**Maltoporin (lamB) in Vibrio cholerae [Q56652]**

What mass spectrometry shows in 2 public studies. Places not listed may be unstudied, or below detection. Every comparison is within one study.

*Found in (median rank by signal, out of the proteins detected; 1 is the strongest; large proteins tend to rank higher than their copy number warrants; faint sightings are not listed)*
cultured cells	#27 of 2200 (1 study)

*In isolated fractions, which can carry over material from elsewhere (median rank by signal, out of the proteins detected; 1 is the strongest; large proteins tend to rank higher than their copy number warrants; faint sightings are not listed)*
cultured cells, membranes	#31 of 1700 (1 study)

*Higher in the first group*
luxO and hapR double knockout vs luxO knockout, in Vibrio cholerae cells: 1.3x (n=4)

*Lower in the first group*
rpoN knockout vs wild type, in Vibrio cholerae cells: 1.8x (n=4)